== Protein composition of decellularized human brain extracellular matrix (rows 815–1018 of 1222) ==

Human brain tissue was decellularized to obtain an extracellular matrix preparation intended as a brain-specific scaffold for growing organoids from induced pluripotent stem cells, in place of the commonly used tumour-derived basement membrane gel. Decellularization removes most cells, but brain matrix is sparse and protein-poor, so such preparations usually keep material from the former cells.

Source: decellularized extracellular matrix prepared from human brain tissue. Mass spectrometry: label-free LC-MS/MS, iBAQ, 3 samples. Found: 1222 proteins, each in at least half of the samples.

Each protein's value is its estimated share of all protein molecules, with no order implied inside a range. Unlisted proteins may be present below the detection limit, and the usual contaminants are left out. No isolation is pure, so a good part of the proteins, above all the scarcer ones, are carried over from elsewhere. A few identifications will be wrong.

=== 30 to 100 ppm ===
- ABI2 Abl interactor 2 [Q9NYB9]; annotated in: cytoplasm and nucleus
- ABR Active breakpoint cluster region-related protein [Q12979]; annotated in: cell projection and dendritic spine
- ACOT2/ACOT1 Acyl-coenzyme A thioesterase 2, mitochondrial [P49753]; annotated in: mitochondrion
- ACSL6 Long-chain-fatty-acid--CoA ligase 6 [Q9UKU0]; annotated in: mitochondrion and peroxisome
- ADAM22 Disintegrin and metalloproteinase domain-containing protein 22 [Q9P0K1]; annotated in: cell membrane and cell projection
- ADAM23 Disintegrin and metalloproteinase domain-containing protein 23 [O75077]; annotated in: cell membrane and secreted
- ADD3 Gamma-adducin [Q9UEY8]; annotated in: cytoplasm and cytoskeleton
- ADH5 Alcohol dehydrogenase class-3 [P11766]; annotated in: cytoplasm
- ANK3 Ankyrin-3 [Q12955]; annotated in: cytoplasm and cytoskeleton
- AP3M1 AP-3 complex subunit mu-1 [Q9Y2T2]; annotated in: Golgi and cytoplasmic vesicle membrane
- ATP2B3 Plasma membrane calcium-transporting ATPase 3 [Q16720]; annotated in: cell membrane and presynaptic cell membrane
- BCAM Basal cell adhesion molecule [P50895]; annotated in: cell membrane
- BTN3A3 Butyrophilin subfamily 3 member A3 [O00478]; annotated in: cell membrane
- CAPZB F-actin-capping protein subunit beta [P47756]; annotated in: cytoplasm and cytoskeleton
- CARNS1 Carnosine synthase 1 [A5YM72]
- CDC42BPB Serine/threonine-protein kinase MRCK beta [Q9Y5S2]; annotated in: cytoplasm and cell membrane
- CDH13 Cadherin-13 [P55290]; annotated in: cell membrane and cytoplasm
- CHMP1A Charged multivesicular body protein 1a [Q9HD42]; annotated in: cytoplasm and endosome membrane
- CKAP5 Cytoskeleton-associated protein 5 [Q14008]; annotated in: cytoplasm and cytoskeleton
- COL1A1 Collagen alpha-1(I) chain [P02452]; annotated in: secreted and extracellular space
- CRTAC1 Cartilage acidic protein 1 [Q9NQ79]; annotated in: secreted and extracellular space
- CSPG5 Chondroitin sulfate proteoglycan 5 [O95196]; annotated in: cell membrane and synaptic cell membrane
- CTNND2 Catenin delta-2 [Q9UQB3]; annotated in: nucleus and cell junction
- DBN1 Drebrin [Q16643]; annotated in: cytoplasm and cell projection
- DCXR L-xylulose reductase [Q7Z4W1]; annotated in: membrane
- DDX39B/DDX39A Spliceosome RNA helicase DDX39B [Q13838]; annotated in: nucleus and cytoplasm
- DDX6 Probable ATP-dependent RNA helicase DDX6 [P26196]; annotated in: cytoplasm and p-body
- DNAJC11 DnaJ homolog subfamily C member 11 [Q9NVH1]; annotated in: mitochondrion
- DNM3 Dynamin-3 [Q9UQ16]; annotated in: cytoplasm and cytoskeleton
- EEF1G Elongation factor 1-gamma [P26641]
- ELAVL1 ELAV-like protein 1 [Q15717]; annotated in: cytoplasm and nucleus
- EMILIN1 EMILIN-1 [Q9Y6C2]; annotated in: secreted and extracellular space
- ETFDH Electron transfer flavoprotein-ubiquinone oxidoreductase, mitochondrial [Q16134]; annotated in: mitochondrion
- F3 Tissue factor [P13726]; annotated in: membrane and secreted
- FARP1 FERM, ARHGEF and pleckstrin domain-containing protein 1 [Q9Y4F1]; annotated in: cell membrane and synapse
- FBLN5 Fibulin-5 [Q9UBX5]; annotated in: secreted and extracellular space
- FKBP3 Peptidyl-prolyl cis-trans isomerase FKBP3 [Q00688]; annotated in: nucleus
- FKBP8 Peptidyl-prolyl cis-trans isomerase FKBP8 [Q14318]; annotated in: mitochondrion
- FLNA Filamin-A [P21333]; annotated in: cytoplasm and cell cortex
- GABRB3 Gamma-aminobutyric acid receptor subunit beta-3 [P28472]; annotated in: postsynaptic cell membrane and cell membrane
- GCDH Glutaryl-CoA dehydrogenase, mitochondrial [Q92947]; annotated in: mitochondrion
- GPM6B Neuronal membrane glycoprotein M6-b [Q13491]; annotated in: cell membrane
- GSTM2 Glutathione S-transferase Mu 2 [P28161]; annotated in: cytoplasm
- KLC1 Kinesin light chain 1 [Q07866]; annotated in: cell projection and growth cone
- LAMA1 Laminin subunit alpha-1 [P25391]; annotated in: secreted and extracellular space
- LIN7C Protein lin-7 homolog C [Q9NUP9]; annotated in: cell membrane and basolateral cell membrane
- LRRC57 Leucine-rich repeat-containing protein 57 [Q8N9N7]; annotated in: membrane
- MAP6 Microtubule-associated protein 6 [Q96JE9]; annotated in: cytoplasm and cytoskeleton
- MLC1 Membrane protein MLC1 [Q15049]; annotated in: membrane and cell membrane
- MMRN2 Multimerin-2 [Q9H8L6]; annotated in: secreted and extracellular space
- MYO1B Unconventional myosin-Ib [O43795]
- MYO1D Unconventional myosin-Id [O94832]; annotated in: cytoplasm and perikaryon
- NADK2 NAD kinase 2, mitochondrial [Q4G0N4]; annotated in: mitochondrion
- NAXD ATP-dependent (S)-NAD(P)H-hydrate dehydratase [Q8IW45]; annotated in: mitochondrion
- NCAM2 Neural cell adhesion molecule 2 [O15394]; annotated in: cell membrane
- NDUFV3 NADH dehydrogenase [ubiquinone] flavoprotein 3, mitochondrial [P56181]; annotated in: mitochondrion
- NONO Non-POU domain-containing octamer-binding protein [Q15233]; annotated in: nucleus and nucleolus
- NT5E 5'-nucleotidase [P21589]; annotated in: cell membrane
- OGT UDP-N-acetylglucosamine--peptide N-acetylglucosaminyltransferase 110 kDa subunit [O15294]; annotated in: nucleus and cytoplasm
- PADI2 Protein-arginine deiminase type-2 [Q9Y2J8]; annotated in: cytoplasm
- PDIA6 Protein disulfide-isomerase A6 [Q15084]; annotated in: endoplasmic reticulum and cell membrane
- PDK3 [Pyruvate dehydrogenase (acetyl-transferring)] kinase isozyme 3, mitochondrial [Q15120]; annotated in: mitochondrion
- PICALM Phosphatidylinositol-binding clathrin assembly protein [Q13492]; annotated in: cell membrane and membrane
- PMP2 Myelin P2 protein [P02689]; annotated in: cytoplasm
- PPP2R5D/PPP2R5C Serine/threonine-protein phosphatase 2A 56 kDa regulatory subunit delta isoform [Q14738]; annotated in: cytoplasm and nucleus
- PPP3CB Serine/threonine-protein phosphatase 2B catalytic subunit beta isoform [P16298]; annotated in: cytoplasm
- PSD3 PH and SEC7 domain-containing protein 3 [Q9NYI0]; annotated in: cell membrane and cell projection
- PSMC2 26S proteasome regulatory subunit 7 [P35998]; annotated in: cytoplasm
- PSMC3 26S proteasome regulatory subunit 6A [P17980]; annotated in: cytoplasm and nucleus
- PYCR3 Pyrroline-5-carboxylate reductase 3 [Q53H96]; annotated in: cytoplasm
- RAB5C Ras-related protein Rab-5C [P51148]; annotated in: cell membrane and early endosome membrane
- RPS19 Small ribosomal subunit protein eS19 [P39019]; annotated in: cytoplasm and nucleus
- RUFY3 Protein RUFY3 [Q7L099]; annotated in: cytoplasm and endomembrane system
- S100A13 Protein S100-A13 [Q99584]; annotated in: cytoplasm and secreted
- SARS1 Serine--tRNA ligase, cytoplasmic [P49591]; annotated in: cytoplasm and nucleus
- SBSPON Somatomedin-B and thrombospondin type-1 domain-containing protein [Q8IVN8]; annotated in: secreted and extracellular space
- SEPTIN6 Septin-6 [Q14141]; annotated in: cytoplasm and cytoskeleton
- SIRPA/SIRPB1 Tyrosine-protein phosphatase non-receptor type substrate 1 [P78324]; annotated in: membrane
- SLC25A13 Electrogenic aspartate/glutamate antiporter SLC25A13, mitochondrial [Q9UJS0]; annotated in: mitochondrion
- SLC30A9 Proton-coupled zinc antiporter SLC30A9, mitochondrial [Q6PML9]; annotated in: mitochondrion and nucleus
- SND1 Staphylococcal nuclease domain-containing protein 1 [Q7KZF4]; annotated in: cytoplasm and nucleus
- SRCIN1 SRC kinase signaling inhibitor 1 [Q9C0H9]; annotated in: cytoplasm and cytoskeleton
- SRR Serine racemase [Q9GZT4]
- STIP1 Stress-induced-phosphoprotein 1 [P31948]; annotated in: cytoplasm and nucleus
- TMEM43 Transmembrane protein 43 [Q9BTV4]; annotated in: endoplasmic reticulum and nucleus
- TMT1A Thiol S-methyltransferase TMT1A [Q9H8H3]; annotated in: lipid droplet and endoplasmic reticulum
- TOLLIP Toll-interacting protein [Q9H0E2]; annotated in: cytoplasm and endosome
- TRAP1 Heat shock protein 75 kDa, mitochondrial [Q12931]; annotated in: mitochondrion
- VTA1 Vacuolar protein sorting-associated protein VTA1 homolog [Q9NP79]; annotated in: cytoplasm and endosome membrane
- WDR7 WD repeat-containing protein 7 [Q9Y4E6]

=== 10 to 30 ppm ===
- ABCE1 ATP-binding cassette sub-family E member 1 [P61221]; annotated in: cytoplasm and mitochondrion
- ABHD10 Palmitoyl-protein thioesterase ABHD10, mitochondrial [Q9NUJ1]; annotated in: mitochondrion
- ACADSB Short/branched chain specific acyl-CoA dehydrogenase, mitochondrial [P45954]; annotated in: mitochondrion
- ACADVL Very long-chain specific acyl-CoA dehydrogenase, mitochondrial [P49748]; annotated in: mitochondrion
- ADD2 Beta-adducin [P35612]; annotated in: cytoplasm and cytoskeleton
- AFG3L2 Mitochondrial inner membrane m-AAA protease component AFG3L2 [Q9Y4W6]; annotated in: mitochondrion
- AGAP2 Arf-GAP with GTPase, ANK repeat and PH domain-containing protein 2 [Q99490]; annotated in: cytoplasm and nucleus
- ALCAM CD166 antigen [Q13740]; annotated in: cell membrane and cell projection
- ALDH1A1 Aldehyde dehydrogenase 1A1 [P00352]; annotated in: cytoplasm and cytosol
- ANK1 Ankyrin-1 [P16157]; annotated in: cytoplasm and cytoskeleton
- ANXA7 Annexin A7 [P20073]
- AP3D1 AP-3 complex subunit delta-1 [O14617]; annotated in: cytoplasm and Golgi
- APMAP Adipocyte plasma membrane-associated protein [Q9HDC9]; annotated in: membrane
- ARF4 ADP-ribosylation factor 4 [P18085]; annotated in: Golgi and membrane
- ATAD3A ATPase family AAA domain-containing protein 3A [Q9NVI7]; annotated in: mitochondrion
- ATIC Bifunctional purine biosynthesis protein ATIC [P31939]; annotated in: cytoplasm and cytosol
- BCAS1 Breast carcinoma-amplified sequence 1 [O75363]; annotated in: cytoplasm
- BRSK1 Serine/threonine-protein kinase BRSK1 [Q8TDC3]; annotated in: cytoplasm and nucleus
- C2CD2L Phospholipid transfer protein C2CD2L [O14523]; annotated in: endoplasmic reticulum and cell membrane
- C4B/C4A Complement C4-B [P0C0L5]; annotated in: secreted and synapse
- CADM1 Cell adhesion molecule 1 [Q9BY67]; annotated in: cell membrane and synapse
- CAMKK2 Calcium/calmodulin-dependent protein kinase kinase 2 [Q96RR4]; annotated in: nucleus and cytoplasm
- CDH2 Cadherin-2 [P19022]; annotated in: cell membrane and sarcolemma
- CHCHD3 MICOS complex subunit MIC19 [Q9NX63]; annotated in: mitochondrion and cytoplasm
- CHCHD6 MICOS complex subunit MIC25 [Q9BRQ6]; annotated in: mitochondrion
- CLTA Clathrin light chain A [P09496]; annotated in: cytoplasmic vesicle membrane and membrane
- CNTN2 Contactin-2 [Q02246]; annotated in: cell membrane
- COL1A2 Collagen alpha-2(I) chain [P08123]; annotated in: secreted and extracellular space
- CORO7/PAM16 Coronin-7 [P57737]; annotated in: Golgi and cytoplasmic vesicle
- CTNND1 Catenin delta-1 [O60716]; annotated in: cell junction and adherens junction
- DAAM2 Disheveled-associated activator of morphogenesis 2 [Q86T65]
- DDX3X ATP-dependent RNA helicase DDX3X [O00571]; annotated in: cell membrane and nucleus
- DLG2 Disks large homolog 2 [Q15700]; annotated in: cell membrane and postsynaptic density
- DNAJC6 Auxilin [O75061]; annotated in: cytoplasmic vesicle and clathrin-coated vesicle
- DTNA Dystrobrevin alpha [Q9Y4J8]; annotated in: cytoplasm and synapse
- EEA1 Early endosome antigen 1 [Q15075]; annotated in: cytoplasm and early endosome membrane
- EFR3B Protein EFR3 homolog B [Q9Y2G0]; annotated in: cell membrane and cytoplasm
- ELAVL2/ELAVL4 ELAV-like protein 2 [Q12926]
- ELMO1 Engulfment and cell motility protein 1 [Q92556]; annotated in: cytoplasm and cell membrane
- EPHA4 Ephrin type-A receptor 4 [P54764]; annotated in: cell membrane and cell projection
- EPHX1 Epoxide hydrolase 1 [P07099]; annotated in: microsome membrane and endoplasmic reticulum
- EPN1 Epsin-1 [Q9Y6I3]; annotated in: cytoplasm and cell membrane
- ERLIN2/ERLIN1 Erlin-2 [O94905]; annotated in: endoplasmic reticulum
- ESYT1 Extended synaptotagmin-1 [Q9BSJ8]; annotated in: endoplasmic reticulum and cell membrane
- FABP3 Fatty acid-binding protein, heart [P05413]; annotated in: cytoplasm
- FAHD1 Oxaloacetate tautomerase FAHD1, mitochondrial [Q6P587]; annotated in: mitochondrion and cytoplasm
- FBXO41 F-box only protein 41 [Q8TF61]
- FIS1 Mitochondrial fission 1 protein [Q9Y3D6]; annotated in: mitochondrion and peroxisome
- GJA1 Gap junction alpha-1 protein [P17302]; annotated in: cell membrane and cell junction
- GOT1 Aspartate aminotransferase, cytoplasmic [P17174]; annotated in: cytoplasm
- H1-3 Histone H1.3 [P16402]; annotated in: nucleus and chromosome
- HAGH Hydroxyacylglutathione hydrolase, mitochondrial [Q16775]; annotated in: mitochondrion and cytoplasm
- HSPA12B Heat shock 70 kDa protein 12B [Q96MM6]
- HSPA4 Heat shock 70 kDa protein 4 [P34932]; annotated in: cytoplasm
- HSPH1 Heat shock protein 105 kDa [Q92598]; annotated in: cytoplasm
- INF2 Inverted formin-2 [Q27J81]; annotated in: cytoplasm and perinuclear region
- IQSEC1 IQ motif and SEC7 domain-containing protein 1 [Q6DN90]; annotated in: cytoplasm and nucleus
- KCTD12 BTB/POZ domain-containing protein KCTD12 [Q96CX2]; annotated in: presynaptic cell membrane and postsynaptic cell membrane
- KIF21A Kinesin-like protein KIF21A [Q7Z4S6]; annotated in: cytoplasm and cytoskeleton
- KIF5B Kinesin-1 heavy chain [P33176]; annotated in: cytoplasm and cytoskeleton
- KIFAP3 Kinesin-associated protein 3 [Q92845]
- MADD MAP kinase-activating death domain protein [Q8WXG6]; annotated in: cell membrane and cytoplasm
- MAP4K4 Mitogen-activated protein kinase kinase kinase kinase 4 [O95819]; annotated in: cytoplasm
- MARK2/MARK3/MARK1 Serine/threonine-protein kinase MARK2 [Q7KZI7]; annotated in: cell membrane and cytoplasm
- MARS1 Methionine--tRNA ligase, cytoplasmic [P56192]; annotated in: cytoplasm and cytosol
- MCAM Cell surface glycoprotein MUC18 [P43121]; annotated in: membrane
- ME2 NAD-dependent malic enzyme, mitochondrial [P23368]; annotated in: mitochondrion
- MFN2 Mitofusin-2 [O95140]; annotated in: mitochondrion
- MINK1 Misshapen-like kinase 1 [Q8N4C8]; annotated in: cytoplasm and postsynaptic density
- MRAS Ras-related protein M-Ras [O14807]; annotated in: cell membrane
- MTDH Protein LYRIC [Q86UE4]; annotated in: endoplasmic reticulum and nucleus
- MTHFD1 C-1-tetrahydrofolate synthase, cytoplasmic [P11586]; annotated in: cytoplasm
- NCALD/HPCAL1 Neurocalcin-delta [P61601]
- NDRG3 Protein NDRG3 [Q9UGV2]
- NDUFA11 NADH dehydrogenase [ubiquinone] 1 alpha subcomplex subunit 11 [Q86Y39]; annotated in: mitochondrion
- NRCAM Neuronal cell adhesion molecule [Q92823]; annotated in: cell membrane and cell projection
- NSFL1C NSFL1 cofactor p47 [Q9UNZ2]; annotated in: nucleus and Golgi
- OLFML3 Olfactomedin-like protein 3 [Q9NRN5]; annotated in: secreted
- OXR1 Oxidation resistance protein 1 [Q8N573]; annotated in: mitochondrion
- PABPC1 Polyadenylate-binding protein 1 [P11940]; annotated in: cytoplasm and stress granule
- PAFAH1B3 Platelet-activating factor acetylhydrolase IB subunit alpha1 [Q15102]; annotated in: cytoplasm
- PCCB Propionyl-CoA carboxylase beta chain, mitochondrial [P05166]; annotated in: mitochondrion
- PDCD6IP Programmed cell death 6-interacting protein [Q8WUM4]; annotated in: cytoplasm and cytosol
- PEX14 Peroxisomal membrane protein PEX14 [O75381]; annotated in: peroxisome
- PHACTR1 Phosphatase and actin regulator 1 [Q9C0D0]; annotated in: cytoplasm and synapse
- PLCD1 1-phosphatidylinositol 4,5-bisphosphate phosphodiesterase delta-1 [P51178]
- PLCD3 1-phosphatidylinositol 4,5-bisphosphate phosphodiesterase delta-3 [Q8N3E9]; annotated in: membrane and cytoplasm
- PPP2R2A/PPP2R2D Serine/threonine-protein phosphatase 2A 55 kDa regulatory subunit B alpha isoform [P63151]
- PSMA7/PSMA8 Proteasome subunit alpha type-7 [O14818]; annotated in: cytoplasm and nucleus
- PSMD13 26S proteasome non-ATPase regulatory subunit 13 [Q9UNM6]
- PSMD2 26S proteasome non-ATPase regulatory subunit 2 [Q13200]
- PSMD7 26S proteasome non-ATPase regulatory subunit 7 [P51665]
- RAB18 Ras-related protein Rab-18 [Q9NP72]; annotated in: endoplasmic reticulum and Golgi
- RAB6B/RAB6A/RAB6D/… Ras-related protein Rab-6B [Q9NRW1]; annotated in: Golgi and endoplasmic reticulum
- RDH11 Retinol dehydrogenase 11 [Q8TC12]; annotated in: endoplasmic reticulum
- RMDN3 Regulator of microtubule dynamics protein 3 [Q96TC7]; annotated in: mitochondrion and cytoplasm
- RPL15 Large ribosomal subunit protein eL15 [P61313]; annotated in: cytoplasm
- SCO1 Protein SCO1 homolog, mitochondrial [O75880]; annotated in: mitochondrion
- SCRN1 Secernin-1 [Q12765]; annotated in: cytoplasm
- SEC31A Protein transport protein Sec31A [O94979]; annotated in: cytoplasm and cytoplasmic vesicle
- SNTB1 Beta-1-syntrophin [Q13884]; annotated in: cell membrane and sarcolemma
- SNX6 Sorting nexin-6 [Q9UNH7]; annotated in: early endosome and early endosome membrane
- SUN2 SUN domain-containing protein 2 [Q9UH99]; annotated in: nucleus and endosome membrane
- SYN3 Synapsin-3 [O14994]; annotated in: cytoplasmic vesicle and secretory vesicle
- SYNJ1 Synaptojanin-1 [O43426]; annotated in: cytoplasm and perinuclear region
- TGFB1I1 Transforming growth factor beta-1-induced transcript 1 protein [O43294]; annotated in: cell junction and focal adhesion
- TMEM126A Transmembrane protein 126A [Q9H061]; annotated in: mitochondrion
- TNC Tenascin [P24821]; annotated in: secreted and extracellular space
- TNS1 Tensin-1 [Q9HBL0]; annotated in: cell surface and cell junction
- TNS2 Tensin-2 [Q63HR2]; annotated in: cell junction and focal adhesion
- TPP1 Tripeptidyl-peptidase 1 [O14773]; annotated in: lysosome and melanosome
- VPS35 Vacuolar protein sorting-associated protein 35 [Q96QK1]; annotated in: cytoplasm and membrane
- WARS1 Tryptophan--tRNA ligase, cytoplasmic [P23381]; annotated in: cytoplasm
- WDR47 WD repeat-containing protein 47 [O94967]; annotated in: cytoplasm and cytoskeleton